APZ42_033465, Cathepsin L in Daphnia magna [A0A164L230]

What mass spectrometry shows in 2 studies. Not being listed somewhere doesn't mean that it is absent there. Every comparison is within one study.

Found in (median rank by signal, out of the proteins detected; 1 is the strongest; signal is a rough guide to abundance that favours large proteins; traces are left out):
- whole organism [no. 140 of 2300 (1 study)]
- whole body [no. 270 of 4400 (1 study)]
- gut [no. 400 of 5000 (1 study)]